## Cystobactamid-resistant versus parental Escherichia coli clinical isolate 1: whole-cell proteome

A cystobactamid-resistant mutant derived from an Escherichia coli clinical isolate was compared with its susceptible parent, both grown to early stationary phase, using label-free DIA proteomics of whole cells. Cystobactamids are antibacterial natural products that target DNA gyrase and topoisomerase IV, so resistance could arise through target changes, reduced uptake or increased efflux.

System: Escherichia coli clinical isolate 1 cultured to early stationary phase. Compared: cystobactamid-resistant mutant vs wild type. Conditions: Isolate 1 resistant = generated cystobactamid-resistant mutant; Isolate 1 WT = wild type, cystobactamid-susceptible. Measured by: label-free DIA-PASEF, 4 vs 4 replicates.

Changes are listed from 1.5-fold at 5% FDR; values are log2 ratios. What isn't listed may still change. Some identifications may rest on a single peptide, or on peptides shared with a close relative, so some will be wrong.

Of 2108 proteins tested, 14 were higher and 2 lower in “Isolate 1 resistant” than in “Isolate 1 WT”.

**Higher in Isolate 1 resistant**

| Gene | Accession | Description | Log2 fold change |
| --- | --- | --- | --- |
| yjiK | P39382 | Uncharacterized protein YjiK | +6.6 |
| qseB | P52076 | Transcriptional regulatory protein QseB | +5.3 |
| eptC | P0CB39 | Phosphoethanolamine transferase EptC | +3.1 |
| ygiW | P0ADU5 | Protein YgiW | +3.0 |
| pspA | P0AFM6 | Phage shock protein A | +1.5 |
| pspC | P0AFN2 | Phage shock protein C | +1.1 |
| pspB | P0AFM9 | Phage shock protein B | +1.1 |
| yiaD | P37665 | Probable lipoprotein YiaD | +0.9 |
| ymgD | P0AB46 | Uncharacterized protein YmgD | +0.9 |
| metL | P00562 | Bifunctional aspartokinase/homoserine dehydrogenase 2 | +0.8 |
| yoaE | P0AEC0 | UPF0053 inner membrane protein YoaE | +0.8 |
| arnC | P77757 | Undecaprenyl-phosphate 4-deoxy-4-formamido-L-arabinose transferase | +0.6 |
| yjiM | P39384 | Putative dehydratase subunit YjiM | +0.6 |

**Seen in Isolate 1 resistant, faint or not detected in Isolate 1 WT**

| Symbol | Accession | Protein name | Replicates detected |
| --- | --- | --- | --- |
| ygiV | Q46866 | Probable transcriptional regulator YgiV | 4/4 |

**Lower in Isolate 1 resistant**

| Symbol | Accession | Description | Log2 fold change |
| --- | --- | --- | --- |
| flu | P39180 | Antigen 43 | -1.8 |
| yagU | P0AAA1 | Inner membrane protein YagU | -0.8 |

The largest increases include the response regulator QseB, YgiW (encoded next to the qseBC genes) and the LPS-modifying phosphoethanolamine transferase EptC, alongside the phage shock proteins PspA, PspB and PspC that respond to inner membrane stress. The putative regulator YgiV is detected only in the mutant, while the autotransporter adhesin antigen 43 (Flu) decreases. The resistant strain is a single selected mutant, so some changes may reflect secondary mutations.